**RISC-loading complex subunit TARBP2 (TARBP2) in Homo sapiens (entries 1 to 165 of 331)**

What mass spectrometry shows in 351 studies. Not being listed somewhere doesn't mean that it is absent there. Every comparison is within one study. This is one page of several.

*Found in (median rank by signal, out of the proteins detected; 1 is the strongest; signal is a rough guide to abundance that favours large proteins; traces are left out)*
iPSC-derived dopaminergic neurons  #1800 of 8800 (1 study)
iPSC-derived cardiomyocyte differentiation culture  #1700 of 4400 (1 study)
HK-2 cells (Homo sapiens with Severe acute respiratory syndrome coronavirus 2)  #1800 of 4300 (1 study)
neural stem cells  #2600 of 8400 (2 studies, 2400 to 2800)
induced neurons  #2500 of 7600 (3 studies, 1800 to 3200)
lung tumor  #2400 of 6800 (2 studies, 1600 to 3200)
HPAC cells  #2300 of 6100 (1 study)
Huh7 cells (Homo sapiens with MERS coronavirus)  #2500 of 6900 (1 study)
embryonic stem cells  #2700 of 8100 (4 studies, 1700 to 3000)
H1299 cells  #2700 of 7500 (2 studies, 2600 to 2800)
NT2-D1 cells  #2200 of 5000 (1 study)
BE(2)-C cells  #2900 of 7400 (1 study)
induced pluripotent stem cells  #2900 of 7800 (13 studies, middle half 2700 to 3400)
lentoid bodies  #3100 of 8700 (1 study)
Flp-In T-REx 293 cells  #3100 of 8300 (1 study)
iPSC-derived midbrain progenitor cells  #2800 of 6700 (1 study)
Flp-In 293 cells  #3000 of 7700 (1 study)
embryoid bodies  #3000 of 7200 (1 study)
neutrophils  #1800 of 2500 (1 study)
OVCAR-8 cells  #2900 of 6600 (1 study)
lymphoma cell lines  #3400 of 9100 (1 study)
hESC-derived organoids  #3000 of 7200 (1 study)
HEK293A cells  #2400 of 4400 (1 study)
stem cell-derived islets  #2500 of 4700 (1 study)
U937 cells  #2600 of 5200 (2 studies, 1400 to 3900)
aortic smooth muscle cells  #2600 of 5300 (1 study)
trophectoderm-like cells  #3400 of 8600 (1 study)
OV81.2 cells  #3100 of 7200 (1 study)
soleus muscle  #2800 of 5800 (1 study)
Huh7 cells (Homo sapiens with SARS coronavirus)  #3000 of 6500 (1 study)
cancer cell lines  #3200 of 7300 (1 study)
iPS cells  #3200 of 7100 (2 studies, 2800 to 3600)
neural progenitor cells  #3300 of 7500 (2 studies, 3100 to 3500)
LP-1 cells  #3400 of 8100 (1 study)
A2780 cells  #3300 of 7300 (3 studies, 2900 to 4100)
MDA-MB-468 cells  #4000 of 11000 (1 study)
iPSC-derived podocytes  #2300 of 3400 (1 study)
UM-UC-3 cells  #2800 of 5200 (1 study)
H460 cells  #3200 of 6500 (1 study)
A673 cells  #3100 of 6300 (1 study)
HAP1 cells  #3300 of 7100 (9 studies, middle half 2900 to 4100)
colorectal cancer organoids  #3100 of 6200 (1 study)
Caco-2 cells  #3400 of 7100 (2 studies, 3200 to 3500)
stem cell-derived cerebral organoids  #3000 of 5600 (1 study)
HEK293T cells  #3300 of 6700 (24 studies, middle half 2600 to 3800)
HFFF2 cells (Homo sapiens with Human betaherpesvirus 5)  #3300 of 6800 (1 study)
LNCaP AI cells  #3300 of 6700 (1 study)
Caco-2 cells (Homo sapiens with Severe acute respiratory syndrome coronavirus 2)  #3500 of 7400 (1 study)
293T cells (Homo sapiens with Severe acute respiratory syndrome coronavirus 2)  #3600 of 7600 (1 study)
HEK293T cells (Homo sapiens with Severe acute respiratory syndrome coronavirus 2)  #3000 of 5200 (1 study)
cerebral organoids  #3600 of 7500 (3 studies, 3100 to 5300)
iPSC-derived neuronal cells  #3600 of 7600 (1 study)
293T cells  #3600 of 7600 (1 study)
H9 embryonic stem cells  #2800 of 4600 (1 study)
HaCaT cells  #3800 of 8400 (3 studies, 3700 to 4900)
OPM-2 cells  #3700 of 8100 (1 study)
OVCAR-3 cells  #3900 of 8700 (2 studies, 3200 to 4500)
iPSC-derived cardiac cells  #3500 of 6800 (1 study)
U-87 MG cells  #3700 of 7900 (2 studies, 3400 to 4000)
SK-MEL-28 cells  #4400 of 11000 (1 study)
induced hepatocytes  #3200 of 5900 (1 study)
Kasumi-1 cells  #2800 of 4500 (1 study)
SK-N-BE(2)-C cells  #2900 of 4700 (1 study)
pluripotent stem cells  #3200 of 5600 (1 study)
Hep3B2.1-7 cells  #3400 of 6600 (1 study)
HMy2.C1R cells  #3700 of 7700 (1 study)
SW480 cells  #3700 of 7900 (5 studies, 3200 to 4700)
WM239A cells  #3600 of 7200 (1 study)
SNU-387 cells  #3400 of 6300 (2 studies, 1900 to 4800)
osteosarcoma cells  #3600 of 7100 (1 study)
LS180 cells  #4400 of 11000 (1 study)
1321N1 cells  #4400 of 11000 (1 study)
meibomian gland carcinoma cells  #2600 of 3800 (1 study)
trophoblast stem cells  #3100 of 5200 (2 studies, 2500 to 3700)
colon cancer cells  #3300 of 6100 (1 study)
SK-N-BE(2) cells  #3500 of 6800 (2 studies, 3400 to 3600)
Huh7 cells  #3700 of 7600 (7 studies, 3500 to 4500)
LNCaP cells  #4000 of 8800 (1 study)
143B cells  #2900 of 4500 (1 study)
Huh7 cells (Homo sapiens with Severe acute respiratory syndrome coronavirus 2)  #3800 of 7600 (1 study)
giant cell tumor of bone cells  #3600 of 7000 (1 study)
SK-MEL-2 cells  #3500 of 6600 (1 study)
iPSC-derived midbrain dopaminergic neurons  #3600 of 6800 (2 studies, 2800 to 4300)
SNU-423 cells  #3500 of 6600 (1 study)
MCF-7 cells  #3800 of 7700 (8 studies, middle half 3600 to 4400)
RKO cells  #3700 of 7200 (2 studies, 3400 to 4000)
KM12 cells  #3600 of 6700 (1 study)
colon  #3000 of 4800 (1 study)
HEK293 Flp-In cells  #4000 of 8400 (1 study)
H441 cells  #3900 of 7700 (2 studies, 3500 to 4200)
T-REx-293 cells  #3700 of 7100 (2 studies, 3300 to 4200)
SW620 cells  #3800 of 7300 (2 studies, 3500 to 4100)
DAOY cells  #3700 of 7000 (1 study)
Calu-3 cells (Homo sapiens with Severe acute respiratory syndrome coronavirus 2)  #3800 of 7400 (1 study)
SEM cells  #4000 of 8100 (1 study)
SK-BR-3 cells  #3400 of 5700 (2 studies, 2900 to 3900)
K029A cells  #3600 of 6600 (1 study)
A549-ACE2 cells (Homo sapiens with Severe acute respiratory syndrome coronavirus 2)  #3200 of 5200 (1 study)
ovarian clear cell carcinoma cells  #3500 of 6100 (1 study)
SH-SY5Y cells  #4200 of 8900 (6 studies, 3000 to 4800)
bone marrow mesenchymal stem cells  #3800 of 7100 (1 study)
D283 Med cells  #4400 of 9600 (1 study)
K562 cells  #3800 of 7100 (13 studies, middle half 3200 to 4000)
TT cells  #4100 of 8100 (1 study)
A549-ACE2 cells  #3300 of 5100 (1 study)
colon organoids  #3800 of 6800 (1 study)
iPSC-derived myoblasts  #3500 of 5700 (1 study)
HFFF2 cells  #3800 of 6700 (1 study)
iPSC-derived neurons  #3800 of 6900 (5 studies, 2500 to 4600)
A549 cells (Homo sapiens with Influenza A virus)  #4300 of 8800 (2 studies, 3300 to 5300)
mesenchymal stem cells  #4000 of 7500 (1 study)
MM.1S cells  #3900 of 7000 (3 studies, 3000 to 4900)
QBI-293 cells  #3900 of 7000 (1 study)
DLD-1 cells  #4500 of 9300 (2 studies, 3800 to 5200)
RCC4 cells  #3700 of 6300 (1 study)
Calu-3 cells  #4000 of 7400 (1 study)
VL-17A cells  #3700 of 6100 (1 study)
OV231 cells  #4000 of 7200 (1 study)
LM2 cells  #4100 of 7400 (1 study)
iPSC-derived neural cells  #4300 of 8300 (1 study)
PEO1 cells  #3800 of 6300 (1 study)
bronchial epithelial cells  #3500 of 5500 (1 study)
CaOV3 cells  #3400 of 5000 (1 study)
NIH:OVCAR-3 cells  #3400 of 4900 (1 study)
iPSC-derived cardiomyocytes  #4500 of 8800 (2 studies, 4200 to 4800)
THP-1 cells  #3900 of 6600 (2 studies, 3200 to 4600)
GAMG cells  #4100 of 7400 (1 study)
MDA-MB-231 cells  #4200 of 7700 (7 studies, 3200 to 5900)
MFM223 and MDA-MB-231 cells  #4000 of 6900 (1 study)
HepG2 cells  #4400 of 8200 (9 studies, middle half 3700 to 4600)
1BR3-hTERT cells  #4100 of 7400 (1 study)
HEK293 cells  #4100 of 7200 (23 studies, middle half 3300 to 4400)
renal proximal tubular epithelial cells (Homo sapiens with BK polyomavirus)  #3900 of 6400 (1 study)
AMO-1 cells  #3500 of 5300 (1 study)
HaCaT cells (Homo sapiens with Human alphaherpesvirus 1)  #3700 of 5800 (1 study)
SK-MEL-147 cells  #4300 of 8000 (1 study)
osteoblasts  #4100 of 7100 (1 study)
renal proximal tubular epithelial cells  #3900 of 6400 (1 study)
MCF10A cells  #4500 of 8400 (2 studies, 4300 to 4600)
HCT116 cells  #4500 of 8500 (6 studies, 3400 to 5800)
HUVEC  #4600 of 8900 (2 studies, 4200 to 5000)
bronchial epithelial cells (Homo sapiens with Severe acute respiratory syndrome coronavirus 2)  #3600 of 5400 (1 study)
NCI-H660 cells  #4800 of 9500 (1 study)
pancreatic cancer cells  #3900 of 6300 (1 study)
monocyte-derived macrophages  #3800 of 5700 (2 studies, 3700 to 3800)
LS1034 cells  #4400 of 7900 (1 study)
RC-K8 cells  #4400 of 7800 (1 study)
T cells  #3600 of 5100 (1 study)
A549 cells  #4300 of 7400 (14 studies, middle half 3800 to 4800)
PC-3 cells  #4500 of 8300 (2 studies, 4300 to 4800)
foreskin fibroblasts  #4300 of 7200 (1 study)
IGROV1 cells  #3600 of 5200 (1 study)
SET-2 cells  #3900 of 5900 (1 study)
22Rv1 cells  #3900 of 6000 (3 studies, 2800 to 4600)
LS174T cells  #3900 of 6000 (1 study)
leukemic stem/progenitor cells  #4400 of 7800 (1 study)
Jurkat cells  #4400 of 7600 (6 studies, 3300 to 4800)
A549-hACE2 cells (Homo sapiens with Severe acute respiratory syndrome coronavirus 2)  #4100 of 6700 (1 study)
MEG-01 cells  #4300 of 7300 (2 studies, 3700 to 4900)
sperm  #4200 of 6800 (2 studies, 2700 to 5600)
melanoma cells  #4400 of 7400 (1 study)
NCI-H2030 cells  #4000 of 6200 (1 study)
microglia  #4300 of 7200 (1 study)
HT-1080 cells  #4700 of 8500 (2 studies, 4500 to 4800)
bronchial epithelial cells (Homo sapiens with Severe acute respiratory syndrome-related coronavirus)  #3700 of 5400 (1 study)